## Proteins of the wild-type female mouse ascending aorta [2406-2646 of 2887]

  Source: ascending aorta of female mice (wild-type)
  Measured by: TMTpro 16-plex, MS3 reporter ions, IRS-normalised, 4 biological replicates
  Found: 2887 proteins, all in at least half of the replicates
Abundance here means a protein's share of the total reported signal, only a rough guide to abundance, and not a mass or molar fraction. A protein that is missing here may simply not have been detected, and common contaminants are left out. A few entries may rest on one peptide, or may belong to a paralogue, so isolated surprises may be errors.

{"rank": 2406, "gene": "Rab23", "protein name": "Ras-related protein Rab-23", "amount (ppm)": 9.3}
{"rank": 2407, "gene": "Smchd1", "protein name": "Structural maintenance of chromosomes flexible hinge domain-containing protein 1", "amount (ppm)": 9.3}
{"rank": 2408, "gene": "Hdac2", "protein name": "Histone deacetylase 2", "amount (ppm)": 9.3}
{"rank": 2409, "gene": "Stau1", "protein name": "Double-stranded RNA-binding protein Staufen homolog 1", "amount (ppm)": 9.3}
{"rank": 2410, "gene": "Frmd8", "protein name": "FERM domain-containing protein 8", "amount (ppm)": 9.3}
{"rank": 2411, "gene": "Inpp1", "protein name": "Inositol polyphosphate 1-phosphatase", "amount (ppm)": 9.2}
{"rank": 2412, "gene": "Vamp3", "protein name": "Vesicle-associated membrane protein 3", "amount (ppm)": 9.2}
{"rank": 2413, "gene": "Mgst3", "protein name": "Glutathione S-transferase 3, mitochondrial", "amount (ppm)": 9.2}
{"rank": 2414, "gene": "Acot7", "protein name": "Cytosolic acyl coenzyme A thioester hydrolase", "amount (ppm)": 9.2}
{"rank": 2415, "gene": "Dtd2", "protein name": "D-aminoacyl-tRNA deacylase 2", "amount (ppm)": 9.1}
{"rank": 2416, "gene": "Akap12", "protein name": "A-kinase anchor protein 12", "amount (ppm)": 9.1}
{"rank": 2417, "gene": "Lima1", "protein name": "LIM domain and actin-binding protein 1", "amount (ppm)": 9.1}
{"rank": 2418, "gene": "Kalrn", "protein name": "Kalirin", "amount (ppm)": 9.1}
{"rank": 2419, "gene": "Swap70", "protein name": "Switch-associated protein 70", "amount (ppm)": 9.1}
{"rank": 2420, "gene": "Kpna6", "protein name": "Importin subunit alpha-7", "amount (ppm)": 9.1}
{"rank": 2421, "gene": "Actr1a", "protein name": "Alpha-centractin", "amount (ppm)": 9.1}
{"rank": 2422, "gene": "Rab33b", "protein name": "Ras-related protein Rab-33B", "amount (ppm)": 9}
{"rank": 2423, "gene": "Speg", "protein name": "Striated muscle-specific serine/threonine-protein kinase", "amount (ppm)": 9}
{"rank": 2424, "gene": "Dpy19l1", "protein name": "Protein C-mannosyl-transferase DPY19L1", "amount (ppm)": 9}
{"rank": 2425, "gene": "Ntn4", "protein name": "Netrin-4", "amount (ppm)": 9}
{"rank": 2426, "gene": "Naalad2", "protein name": "N-acetylated-alpha-linked acidic dipeptidase 2", "amount (ppm)": 9}
{"rank": 2427, "gene": "Csnk1d", "protein name": "Casein kinase I isoform delta", "amount (ppm)": 9}
{"rank": 2428, "gene": "Aak1", "protein name": "AP2-associated protein kinase 1", "amount (ppm)": 9}
{"rank": 2429, "gene": "Golga7", "protein name": "Golgin subfamily A member 7", "amount (ppm)": 9}
{"rank": 2430, "gene": "Scyl1", "protein name": "N-terminal kinase-like protein", "amount (ppm)": 8.9}
{"rank": 2431, "gene": "Sntg2", "protein name": "Gamma-2-syntrophin", "amount (ppm)": 8.9}
{"rank": 2432, "gene": "Nup98", "protein name": "Nuclear pore complex protein Nup98-Nup96", "amount (ppm)": 8.9}
{"rank": 2433, "gene": "Nf2", "protein name": "Merlin", "amount (ppm)": 8.9}
{"rank": 2434, "gene": "Alg10b", "protein name": "Dol-P-Glc:Glc(2)Man(9)GlcNAc(2)-PP-Dol alpha-1,2-glucosyltransferase", "amount (ppm)": 8.8}
{"rank": 2435, "gene": "Vps4a", "protein name": "Vacuolar protein sorting-associated protein 4A", "amount (ppm)": 8.8}
{"rank": 2436, "gene": "Ddx46", "protein name": "Probable ATP-dependent RNA helicase DDX46", "amount (ppm)": 8.8}
{"rank": 2437, "gene": "Acsl5", "protein name": "Long-chain-fatty-acid--CoA ligase 5", "amount (ppm)": 8.8}
{"rank": 2438, "gene": "Gpd1", "protein name": "Glycerol-3-phosphate dehydrogenase [NAD(+)], cytoplasmic", "amount (ppm)": 8.8}
{"rank": 2439, "gene": "Ptprd", "protein name": "Receptor-type tyrosine-protein phosphatase delta", "amount (ppm)": 8.8}
{"rank": 2440, "gene": "Cpsf3", "protein name": "Cleavage and polyadenylation specificity factor subunit 3", "amount (ppm)": 8.8}
{"rank": 2441, "gene": "Gne", "protein name": "Bifunctional UDP-N-acetylglucosamine 2-epimerase/N-acetylmannosamine kinase", "amount (ppm)": 8.8}
{"rank": 2442, "gene": "Agpat4", "protein name": "1-acyl-sn-glycerol-3-phosphate acyltransferase delta", "amount (ppm)": 8.8}
{"rank": 2443, "gene": "Ctnnbl1", "protein name": "Beta-catenin-like protein 1", "amount (ppm)": 8.8}
{"rank": 2444, "gene": "Pld1", "protein name": "Phospholipase D1", "amount (ppm)": 8.7}
{"rank": 2445, "gene": "Cope", "protein name": "Coatomer subunit epsilon", "amount (ppm)": 8.7}
{"rank": 2446, "gene": "Nxf1", "protein name": "Nuclear RNA export factor 1", "amount (ppm)": 8.7}
{"rank": 2447, "gene": "Rbm22", "protein name": "Pre-mRNA-splicing factor RBM22", "amount (ppm)": 8.7}
{"rank": 2448, "gene": "Fubp3", "protein name": "Far upstream element (FUSE)-binding protein 3", "amount (ppm)": 8.7}
{"rank": 2449, "gene": "Fkbp2", "protein name": "Peptidyl-prolyl cis-trans isomerase FKBP2", "amount (ppm)": 8.6}
{"rank": 2450, "gene": "Cpsf6", "protein name": "Cleavage and polyadenylation specificity factor subunit 6", "amount (ppm)": 8.6}
{"rank": 2451, "gene": "Fgf2", "protein name": "Fibroblast growth factor 2", "amount (ppm)": 8.6}
{"rank": 2452, "gene": "Ccar2", "protein name": "Cell cycle and apoptosis regulator protein 2", "amount (ppm)": 8.6}
{"rank": 2453, "gene": "Bltp3b", "protein name": "Bridge-like lipid transfer protein family member 3B", "amount (ppm)": 8.6}
{"rank": 2454, "gene": "Bag6", "protein name": "Large proline-rich protein BAG6", "amount (ppm)": 8.5}
{"rank": 2455, "gene": "Tgfbr1", "protein name": "TGF-beta receptor type-1", "amount (ppm)": 8.5}
{"rank": 2456, "gene": "Nmt1", "protein name": "Glycylpeptide N-tetradecanoyltransferase 1", "amount (ppm)": 8.5}
{"rank": 2457, "gene": "Wdr6", "protein name": "tRNA (34-2'-O)-methyltransferase regulator WDR6", "amount (ppm)": 8.4}
{"rank": 2458, "gene": "Sarnp", "protein name": "SAP domain-containing ribonucleoprotein", "amount (ppm)": 8.4}
{"rank": 2459, "gene": "Mta3", "protein name": "Metastasis-associated protein MTA3", "amount (ppm)": 8.4}
{"rank": 2460, "gene": "Stx5", "protein name": "Syntaxin-5", "amount (ppm)": 8.4}
{"rank": 2461, "gene": "Ppp3ca", "protein name": "Protein phosphatase 3 catalytic subunit alpha", "amount (ppm)": 8.4}
{"rank": 2462, "gene": "Pfdn6", "protein name": "Prefoldin subunit 6", "amount (ppm)": 8.4}
{"rank": 2463, "gene": "Mcat", "protein name": "Malonyl-CoA-acyl carrier protein transacylase, mitochondrial", "amount (ppm)": 8.4}
{"rank": 2464, "gene": "Arhgef7", "protein name": "Rho guanine nucleotide exchange factor 7", "amount (ppm)": 8.4}
{"rank": 2465, "gene": "Washc5", "protein name": "WASH complex subunit 5", "amount (ppm)": 8.3}
{"rank": 2466, "gene": "Hectd1", "protein name": "E3 ubiquitin-protein ligase HECTD1", "amount (ppm)": 8.3}
{"rank": 2467, "gene": "Ccar1", "protein name": "Cell division cycle and apoptosis regulator protein 1", "amount (ppm)": 8.3}
{"rank": 2468, "gene": "Rprd1b", "protein name": "Regulation of nuclear pre-mRNA domain-containing protein 1B", "amount (ppm)": 8.3}
{"rank": 2469, "gene": "Rplp1", "protein name": "Large ribosomal subunit protein P1", "amount (ppm)": 8.2}
{"rank": 2470, "gene": "Retn", "protein name": "Resistin", "amount (ppm)": 8.2}
{"rank": 2471, "gene": "Ca5b", "protein name": "Carbonic anhydrase 5B, mitochondrial", "amount (ppm)": 8.2}
{"rank": 2472, "gene": "Fstl1", "protein name": "Follistatin-related protein 1", "amount (ppm)": 8.2}
{"rank": 2473, "gene": "Spryd7", "protein name": "SPRY domain-containing protein 7", "amount (ppm)": 8.2}
{"rank": 2474, "gene": "Ubxn1", "protein name": "UBX domain-containing protein 1", "amount (ppm)": 8.1}
{"rank": 2475, "gene": "Polr2e", "protein name": "DNA-directed RNA polymerases I, II, and III subunit RPABC1", "amount (ppm)": 8.1}
{"rank": 2476, "gene": "Cilp2", "protein name": "Cartilage intermediate layer protein 2", "amount (ppm)": 8.1}
{"rank": 2477, "gene": "Tnpo3", "protein name": "Transportin-3", "amount (ppm)": 8.1}
{"rank": 2478, "gene": "Ranbp9", "protein name": "Ran-binding protein 9", "amount (ppm)": 8}
{"rank": 2479, "gene": "Tm9sf4", "protein name": "Transmembrane 9 superfamily member 4", "amount (ppm)": 8}
{"rank": 2480, "gene": "Cnp", "protein name": "2',3'-cyclic-nucleotide 3'-phosphodiesterase", "amount (ppm)": 8}
{"rank": 2481, "gene": "Thumpd1", "protein name": "THUMP domain-containing protein 1", "amount (ppm)": 8}
{"rank": 2482, "gene": "Znf22", "protein name": "Zinc finger protein 22", "amount (ppm)": 8}
{"rank": 2483, "gene": "Trappc2l", "protein name": "Trafficking protein particle complex subunit 2-like protein", "amount (ppm)": 8}
{"rank": 2484, "gene": "Trip11", "protein name": "Thyroid hormone receptor interactor 11", "amount (ppm)": 8}
{"rank": 2485, "gene": "Epha3", "protein name": "Ephrin type-A receptor 3", "amount (ppm)": 7.9}
{"rank": 2486, "gene": "Gphn", "protein name": "Gephyrin", "amount (ppm)": 7.9}
{"rank": 2487, "gene": "QNG1", "protein name": "Queuosine 5'-phosphate N-glycosylase/hydrolase", "amount (ppm)": 7.9}
{"rank": 2488, "gene": "Tmem214", "protein name": "Transmembrane protein 214", "amount (ppm)": 7.9}
{"rank": 2489, "gene": "Vit", "protein name": "Vitrin", "amount (ppm)": 7.9}
{"rank": 2490, "gene": "Snw1", "protein name": "SNW domain-containing protein 1", "amount (ppm)": 7.8}
{"rank": 2491, "gene": "Gys1", "protein name": "Glycogen [starch] synthase, muscle", "amount (ppm)": 7.8}
{"rank": 2492, "gene": "Usp4", "protein name": "Ubiquitin carboxyl-terminal hydrolase 4", "amount (ppm)": 7.8}
{"rank": 2493, "gene": "Elovl1", "protein name": "Very long chain fatty acid elongase 1", "amount (ppm)": 7.8}
{"rank": 2494, "gene": "Hras", "protein name": "GTPase HRas", "amount (ppm)": 7.8}
{"rank": 2495, "gene": "Adss1", "protein name": "Adenylosuccinate synthetase isozyme 1", "amount (ppm)": 7.8}
{"rank": 2496, "gene": "Btf3l4", "protein name": "Transcription factor BTF3 homolog 4", "amount (ppm)": 7.8}
{"rank": 2497, "gene": "Hdhd3", "protein name": "Haloacid dehalogenase-like hydrolase domain-containing protein 3", "amount (ppm)": 7.8}
{"rank": 2498, "gene": "Bcs1l", "protein name": "Mitochondrial chaperone BCS1", "amount (ppm)": 7.8}
{"rank": 2499, "gene": "Cox15", "protein name": "Heme A synthase COX15", "amount (ppm)": 7.7}
{"rank": 2500, "gene": "Myh3", "protein name": "Myosin-3", "amount (ppm)": 7.7}
{"rank": 2501, "gene": "Gnpda1", "protein name": "Glucosamine-6-phosphate deaminase 1", "amount (ppm)": 7.7}
{"rank": 2502, "gene": "Rab3gap1", "protein name": "Rab3 GTPase-activating protein catalytic subunit", "amount (ppm)": 7.7}
{"rank": 2503, "gene": "Ankfy1", "protein name": "Rabankyrin-5", "amount (ppm)": 7.7}
{"rank": 2504, "gene": "Ttn", "protein name": "Titin", "amount (ppm)": 7.7}
{"rank": 2505, "gene": "Ggcx", "protein name": "Vitamin K-dependent gamma-carboxylase", "amount (ppm)": 7.7}
{"rank": 2506, "gene": "Foxk1", "protein name": "Forkhead box protein K1", "amount (ppm)": 7.7}
{"rank": 2507, "gene": "Eif3k", "protein name": "Eukaryotic translation initiation factor 3 subunit K", "amount (ppm)": 7.7}
{"rank": 2508, "gene": "Tbl2", "protein name": "Transducin beta-like protein 2", "amount (ppm)": 7.7}
{"rank": 2509, "gene": "Cert1", "protein name": "Ceramide transfer protein", "amount (ppm)": 7.6}
{"rank": 2510, "gene": "Septin10", "protein name": "Septin-10", "amount (ppm)": 7.6}
{"rank": 2511, "gene": "Usp15", "protein name": "Ubiquitin carboxyl-terminal hydrolase 15", "amount (ppm)": 7.5}
{"rank": 2512, "gene": "Apex1", "protein name": "DNA repair nuclease/redox regulator APEX1", "amount (ppm)": 7.5}
{"rank": 2513, "gene": "Bag5", "protein name": "BAG family molecular chaperone regulator 5", "amount (ppm)": 7.5}
{"rank": 2514, "gene": "Cnpy4", "protein name": "Protein canopy homolog 4", "amount (ppm)": 7.5}
{"rank": 2515, "gene": "Kif13a", "protein name": "Kinesin-like protein KIF13A", "amount (ppm)": 7.5}
{"rank": 2516, "gene": "Golga2", "protein name": "Golgin subfamily A member 2", "amount (ppm)": 7.5}
{"rank": 2517, "gene": "H1-3", "protein name": "Histone H1.3", "amount (ppm)": 7.5}
{"rank": 2518, "gene": "Ppil1", "protein name": "Peptidyl-prolyl cis-trans isomerase-like 1", "amount (ppm)": 7.5}
{"rank": 2519, "gene": "Tmem63a", "protein name": "Mechanosensitive cation channel TMEM63A", "amount (ppm)": 7.4}
{"rank": 2520, "gene": "Emc2", "protein name": "ER membrane protein complex subunit 2", "amount (ppm)": 7.4}
{"rank": 2521, "gene": "Lrrc47", "protein name": "Leucine-rich repeat-containing protein 47", "amount (ppm)": 7.4}
{"rank": 2522, "gene": "Sart3", "protein name": "Spliceosome associated factor 3, U4/U6 recycling protein", "amount (ppm)": 7.4}
{"rank": 2523, "gene": "Glul", "protein name": "Glutamine synthetase", "amount (ppm)": 7.4}
{"rank": 2524, "gene": "Aifm2", "protein name": "Ferroptosis suppressor protein 1", "amount (ppm)": 7.4}
{"rank": 2525, "gene": "Srrm2", "protein name": "Serine/arginine repetitive matrix protein 2", "amount (ppm)": 7.4}
{"rank": 2526, "gene": "Agpat1", "protein name": "1-acyl-sn-glycerol-3-phosphate acyltransferase alpha", "amount (ppm)": 7.4}
{"rank": 2527, "gene": "Gak", "protein name": "Cyclin-G-associated kinase", "amount (ppm)": 7.3}
{"rank": 2528, "gene": "Srsf5", "protein name": "Serine/arginine-rich splicing factor 5", "amount (ppm)": 7.3}
{"rank": 2529, "gene": "Cnnm3", "protein name": "Metal transporter CNNM3", "amount (ppm)": 7.3}
{"rank": 2530, "gene": "Surf1", "protein name": "Surfeit locus protein 1", "amount (ppm)": 7.3}
{"rank": 2531, "gene": "Nup85", "protein name": "Nuclear pore complex protein Nup85", "amount (ppm)": 7.3}
{"rank": 2532, "gene": "Fat4", "protein name": "Protocadherin Fat 4", "amount (ppm)": 7.3}
{"rank": 2533, "gene": "Cyrib", "protein name": "CYFIP-related Rac1 interactor B", "amount (ppm)": 7.3}
{"rank": 2534, "gene": "Engase", "protein name": "Cytosolic endo-beta-N-acetylglucosaminidase", "amount (ppm)": 7.3}
{"rank": 2535, "gene": "Xrcc6", "protein name": "X-ray repair cross-complementing protein 6", "amount (ppm)": 7.3}
{"rank": 2536, "gene": "Tap2", "protein name": "Antigen peptide transporter 2", "amount (ppm)": 7.2}
{"rank": 2537, "gene": "Bcar3", "protein name": "Breast cancer anti-estrogen resistance protein 3 homolog", "amount (ppm)": 7.2}
{"rank": 2538, "gene": "Plcb1", "protein name": "1-phosphatidylinositol 4,5-bisphosphate phosphodiesterase beta-1", "amount (ppm)": 7.2}
{"rank": 2539, "gene": "Ppm1g", "protein name": "Protein phosphatase 1G", "amount (ppm)": 7.2}
{"rank": 2540, "gene": "Map2k6", "protein name": "Dual specificity mitogen-activated protein kinase kinase 6", "amount (ppm)": 7.2}
{"rank": 2541, "gene": "Kirrel1", "protein name": "Kin of IRRE-like protein 1", "amount (ppm)": 7.2}
{"rank": 2542, "gene": "F13b", "protein name": "Coagulation factor XIII B chain", "amount (ppm)": 7.1}
{"rank": 2543, "gene": "Trpv2", "protein name": "Transient receptor potential cation channel subfamily V member 2", "amount (ppm)": 7.1}
{"rank": 2544, "gene": "Exosc6", "protein name": "Exosome complex component MTR3", "amount (ppm)": 7}
{"rank": 2545, "gene": "Chchd6", "protein name": "MICOS complex subunit Mic25", "amount (ppm)": 7}
{"rank": 2546, "gene": "Exosc9", "protein name": "Exosome complex component RRP45", "amount (ppm)": 7}
{"rank": 2547, "gene": "Fat3", "protein name": "Protocadherin Fat 3", "amount (ppm)": 7}
{"rank": 2548, "gene": "Mrps9", "protein name": "Small ribosomal subunit protein uS9m", "amount (ppm)": 7}
{"rank": 2549, "gene": "Ikbkb", "protein name": "Inhibitor of nuclear factor kappa-B kinase subunit beta", "amount (ppm)": 7}
{"rank": 2550, "gene": "Lyz2", "protein name": "Lysozyme C-2", "amount (ppm)": 6.9}
{"rank": 2551, "gene": "Cacnb1", "protein name": "Voltage-dependent L-type calcium channel subunit beta-1", "amount (ppm)": 6.8}
{"rank": 2552, "gene": "Pigs", "protein name": "GPI-anchor transamidase component PIGS", "amount (ppm)": 6.8}
{"rank": 2553, "gene": "Igkv8-30", "protein name": "Immunoglobulin kappa chain variable 8-30", "amount (ppm)": 6.8}
{"rank": 2554, "gene": "Uba5", "protein name": "Ubiquitin-like modifier-activating enzyme 5", "amount (ppm)": 6.8}
{"rank": 2555, "gene": "Htra2", "protein name": "Serine protease HTRA2, mitochondrial", "amount (ppm)": 6.8}
{"rank": 2556, "gene": "Ephx2", "protein name": "Bifunctional epoxide hydrolase 2", "amount (ppm)": 6.8}
{"rank": 2557, "gene": "Naa15", "protein name": "N-alpha-acetyltransferase 15, NatA auxiliary subunit", "amount (ppm)": 6.8}
{"rank": 2558, "gene": "Eif3j1", "protein name": "Eukaryotic translation initiation factor 3 subunit J-A", "amount (ppm)": 6.7}
{"rank": 2559, "gene": "Pik3c3", "protein name": "Phosphatidylinositol 3-kinase catalytic subunit type 3", "amount (ppm)": 6.7}
{"rank": 2560, "gene": "Celf2", "protein name": "CUGBP Elav-like family member 2", "amount (ppm)": 6.7}
{"rank": 2561, "gene": "Btd", "protein name": "Biotinidase", "amount (ppm)": 6.7}
{"rank": 2562, "gene": "Atp11c", "protein name": "Phospholipid-transporting ATPase 11C", "amount (ppm)": 6.7}
{"rank": 2563, "gene": "Nrp1", "protein name": "Neuropilin-1", "amount (ppm)": 6.7}
{"rank": 2564, "gene": "Sf3b4", "protein name": "Splicing factor 3B subunit 4", "amount (ppm)": 6.6}
{"rank": 2565, "gene": "Ces1c", "protein name": "Carboxylesterase 1C", "amount (ppm)": 6.6}
{"rank": 2566, "gene": "Mrpl19", "protein name": "Large ribosomal subunit protein bL19m", "amount (ppm)": 6.6}
{"rank": 2567, "gene": "Snx3", "protein name": "Sorting nexin-3", "amount (ppm)": 6.6}
{"rank": 2568, "gene": "Ccdc6", "protein name": "Coiled-coil domain-containing protein 6", "amount (ppm)": 6.6}
{"rank": 2569, "gene": "Capn5", "protein name": "Calpain-5", "amount (ppm)": 6.6}
{"rank": 2570, "gene": "Dab2ip", "protein name": "Disabled homolog 2-interacting protein", "amount (ppm)": 6.5}
{"rank": 2571, "gene": "Kpna1", "protein name": "Importin subunit alpha-5", "amount (ppm)": 6.5}
{"rank": 2572, "gene": "Stk38l", "protein name": "Serine/threonine-protein kinase 38-like", "amount (ppm)": 6.5}
{"rank": 2573, "gene": "Gclm", "protein name": "Glutamate--cysteine ligase regulatory subunit", "amount (ppm)": 6.5}
{"rank": 2574, "gene": "Ugdh", "protein name": "UDP-glucose 6-dehydrogenase", "amount (ppm)": 6.5}
{"rank": 2575, "gene": "Dync1li2", "protein name": "Cytoplasmic dynein 1 light intermediate chain 2", "amount (ppm)": 6.5}
{"rank": 2576, "gene": "Plscr4", "protein name": "Phospholipid scramblase 4", "amount (ppm)": 6.5}
{"rank": 2577, "gene": "Ptpn9", "protein name": "Tyrosine-protein phosphatase non-receptor type 9", "amount (ppm)": 6.5}
{"rank": 2578, "gene": "Ccz1", "protein name": "Vacuolar fusion protein CCZ1 homolog", "amount (ppm)": 6.4}
{"rank": 2579, "gene": "Efl1", "protein name": "Elongation factor-like GTPase 1", "amount (ppm)": 6.4}
{"rank": 2580, "gene": "Creld2", "protein name": "Protein disulfide isomerase Creld2", "amount (ppm)": 6.4}
{"rank": 2581, "gene": "Ptpn21", "protein name": "Tyrosine-protein phosphatase non-receptor type 21", "amount (ppm)": 6.4}
{"rank": 2582, "gene": "C4bpa", "protein name": "C4b-binding protein", "amount (ppm)": 6.4}
{"rank": 2583, "gene": "Mmp2", "protein name": "72 kDa type IV collagenase", "amount (ppm)": 6.4}
{"rank": 2584, "gene": "Slc44a1", "protein name": "Choline transporter-like protein 1", "amount (ppm)": 6.4}
{"rank": 2585, "gene": "Vps33b", "protein name": "Vacuolar protein sorting-associated protein 33B", "amount (ppm)": 6.3}
{"rank": 2586, "gene": "Twsg1", "protein name": "Twisted gastrulation protein homolog 1", "amount (ppm)": 6.3}
{"rank": 2587, "gene": "Vmp1", "protein name": "Vacuole membrane protein 1", "amount (ppm)": 6.3}
{"rank": 2588, "gene": "Ppm1b", "protein name": "Protein phosphatase 1B", "amount (ppm)": 6.3}
{"rank": 2589, "gene": "Zfr", "protein name": "Zinc finger RNA-binding protein", "amount (ppm)": 6.2}
{"rank": 2590, "gene": "Aqr", "protein name": "RNA helicase aquarius", "amount (ppm)": 6.2}
{"rank": 2591, "gene": "Sfxn5", "protein name": "Sideroflexin-5", "amount (ppm)": 6.2}
{"rank": 2592, "gene": "Fhip2a", "protein name": "FHF complex subunit HOOK interacting protein 2A", "amount (ppm)": 6.2}
{"rank": 2593, "gene": "Srrm1", "protein name": "Serine/arginine repetitive matrix protein 1", "amount (ppm)": 6.2}
{"rank": 2594, "gene": "Lrrc40", "protein name": "Leucine-rich repeat-containing protein 40", "amount (ppm)": 6.1}
{"rank": 2595, "gene": "Prdm16", "protein name": "Histone-lysine N-methyltransferase PRDM16", "amount (ppm)": 6.1}
{"rank": 2596, "gene": "Cask", "protein name": "Peripheral plasma membrane protein CASK", "amount (ppm)": 6.1}
{"rank": 2597, "gene": "Sqstm1", "protein name": "Sequestosome-1", "amount (ppm)": 6.1}
{"rank": 2598, "gene": "Nck1", "protein name": "SH2/SH3 adapter protein Nck1", "amount (ppm)": 6.1}
{"rank": 2599, "gene": "Aaas", "protein name": "Aladin", "amount (ppm)": 6.1}
{"rank": 2600, "gene": "Vbp1", "protein name": "Prefoldin subunit 3", "amount (ppm)": 6.1}
{"rank": 2601, "gene": "Gba1", "protein name": "Lysosomal acid glucosylceramidase", "amount (ppm)": 6}
{"rank": 2602, "gene": "Nadk2", "protein name": "NAD kinase 2, mitochondrial", "amount (ppm)": 6}
{"rank": 2603, "gene": "Stab1", "protein name": "Stabilin-1", "amount (ppm)": 6}
{"rank": 2604, "gene": "Nup54", "protein name": "Nuclear pore complex protein Nup54", "amount (ppm)": 6}
{"rank": 2605, "gene": "Aldh1a1", "protein name": "Aldehyde dehydrogenase 1A1", "amount (ppm)": 6}
{"rank": 2606, "gene": "Trim12c", "protein name": "Tripartite motif-containing 12C", "amount (ppm)": 6}
{"rank": 2607, "gene": "Rab4b", "protein name": "Ras-related protein Rab-4B", "amount (ppm)": 6}
{"rank": 2608, "gene": "Odf2", "protein name": "Outer dense fiber protein 2", "amount (ppm)": 5.9}
{"rank": 2609, "gene": "Mios", "protein name": "GATOR2 complex protein MIOS", "amount (ppm)": 5.9}
{"rank": 2610, "gene": "Inmt", "protein name": "Indolethylamine N-methyltransferase", "amount (ppm)": 5.9}
{"rank": 2611, "gene": "Tonsl", "protein name": "Tonsoku-like protein", "amount (ppm)": 5.9}
{"rank": 2612, "gene": "Nsdhl", "protein name": "Sterol-4-alpha-carboxylate 3-dehydrogenase, decarboxylating", "amount (ppm)": 5.9}
{"rank": 2613, "gene": "Elmo2", "protein name": "Engulfment and cell motility protein 2", "amount (ppm)": 5.8}
{"rank": 2614, "gene": "Rnf123", "protein name": "E3 ubiquitin-protein ligase RNF123", "amount (ppm)": 5.8}
{"rank": 2615, "gene": "Ifitm3", "protein name": "Interferon-induced transmembrane protein 3", "amount (ppm)": 5.8}
{"rank": 2616, "gene": "L2hgdh", "protein name": "L-2-hydroxyglutarate dehydrogenase, mitochondrial", "amount (ppm)": 5.8}
{"rank": 2617, "gene": "Vti1b", "protein name": "Vesicle transport through interaction with t-SNAREs homolog 1B", "amount (ppm)": 5.8}
{"rank": 2618, "gene": "Plrg1", "protein name": "Pleiotropic regulator 1", "amount (ppm)": 5.8}
{"rank": 2619, "gene": "Rbpms2", "protein name": "RNA-binding protein with multiple splicing 2", "amount (ppm)": 5.8}
{"rank": 2620, "gene": "Pamr1", "protein name": "Inactive serine protease PAMR1", "amount (ppm)": 5.8}
{"rank": 2621, "gene": "Ly75", "protein name": "Lymphocyte antigen 75", "amount (ppm)": 5.7}
{"rank": 2622, "gene": "Mrpl37", "protein name": "Large ribosomal subunit protein mL37", "amount (ppm)": 5.7}
{"rank": 2623, "gene": "Acap2", "protein name": "Arf-GAP with coiled-coil, ANK repeat and PH domain-containing protein 2", "amount (ppm)": 5.7}
{"rank": 2624, "gene": "Ubxn6", "protein name": "UBX domain-containing protein 6", "amount (ppm)": 5.7}
{"rank": 2625, "gene": "Ugt1a6", "protein name": "UDP-glucuronosyltransferase 1A6", "amount (ppm)": 5.7}
{"rank": 2626, "gene": "Gns", "protein name": "N-acetylglucosamine-6-sulfatase", "amount (ppm)": 5.7}
{"rank": 2627, "gene": "Itfg1", "protein name": "T-cell immunomodulatory protein", "amount (ppm)": 5.7}
{"rank": 2628, "gene": "Rab4a", "protein name": "Ras-related protein Rab-4A", "amount (ppm)": 5.6}
{"rank": 2629, "gene": "Igtp", "protein name": "Immunity-related GTPase family M protein 3", "amount (ppm)": 5.6}
{"rank": 2630, "gene": "Wnk1", "protein name": "Serine/threonine-protein kinase WNK1", "amount (ppm)": 5.6}
{"rank": 2631, "gene": "Prkag2", "protein name": "5'-AMP-activated protein kinase subunit gamma-2", "amount (ppm)": 5.5}
{"rank": 2632, "gene": "Tagln3", "protein name": "Transgelin-3", "amount (ppm)": 5.5}
{"rank": 2633, "gene": "Polr2c", "protein name": "DNA-directed RNA polymerase II subunit RPB3", "amount (ppm)": 5.5}
{"rank": 2634, "gene": "Abtb2", "protein name": "Ankyrin repeat and BTB/POZ domain-containing protein 2", "amount (ppm)": 5.5}
{"rank": 2635, "gene": "Evc", "protein name": "EvC complex member EVC", "amount (ppm)": 5.5}
{"rank": 2636, "gene": "Inpp5k", "protein name": "Inositol polyphosphate 5-phosphatase K", "amount (ppm)": 5.5}
{"rank": 2637, "gene": "Ppie", "protein name": "Peptidyl-prolyl cis-trans isomerase E", "amount (ppm)": 5.4}
{"rank": 2638, "gene": "Slc25a22", "protein name": "Mitochondrial glutamate carrier 1", "amount (ppm)": 5.4}
{"rank": 2639, "gene": "Emc10", "protein name": "ER membrane protein complex subunit 10", "amount (ppm)": 5.4}
{"rank": 2640, "gene": "Myl7", "protein name": "Myosin regulatory light chain 2, atrial isoform", "amount (ppm)": 5.4}
{"rank": 2641, "gene": "Farp1", "protein name": "FERM, ARHGEF and pleckstrin domain-containing protein 1", "amount (ppm)": 5.3}
{"rank": 2642, "gene": "Ccdc90b", "protein name": "Coiled-coil domain-containing protein 90B, mitochondrial", "amount (ppm)": 5.3}
{"rank": 2643, "gene": "Nhlrc2", "protein name": "NHL repeat-containing protein 2", "amount (ppm)": 5.3}
{"rank": 2644, "gene": "Pxdn", "protein name": "Peroxidasin homolog", "amount (ppm)": 5.3}
{"rank": 2645, "gene": "Masp2", "protein name": "Mannan-binding lectin serine protease 2", "amount (ppm)": 5.3}
{"rank": 2646, "gene": "Tmem165", "protein name": "Putative divalent cation/proton antiporter TMEM165", "amount (ppm)": 5.2}